Title: SAUSA300_2313, L-lactate permease, Staphylococcus aureus

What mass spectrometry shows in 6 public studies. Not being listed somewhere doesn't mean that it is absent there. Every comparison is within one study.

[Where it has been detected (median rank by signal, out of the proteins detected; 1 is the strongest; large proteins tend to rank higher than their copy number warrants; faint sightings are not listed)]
  cultured cells; no. 560 of 1500 (5 studies, 220 to 750)

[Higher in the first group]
  6 h vs 3 h of growth, in cells of Staphylococcus aureus USA300 LAC grown in TSB: 1.5× (n=4)
  16 h vs 3 h of growth, in cells of Staphylococcus aureus USA300 LAC grown in TSB: 1.7× (n=4)
  growth in milk vs growth on bovine serum, in Staphylococcus aureus JE2 (MRSA) cultures grown on agar: quantified only in Milk (n=5)

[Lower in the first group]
  500 µM 2,2-dipyridyl (6 h) vs untreated, in Staphylococcus aureus USA300 LAC wild-type cells grown in TSB: 3.8× (n=3)
  6 µM L15 (5 h) vs DMSO, in Staphylococcus aureus USA300 Lac (JE2) cells: 2.3× (n=4)
  6 h vs 3 h of growth, in secreted proteins from Staphylococcus aureus USA300 LAC cultures grown in TSB: 3.2× (n=4)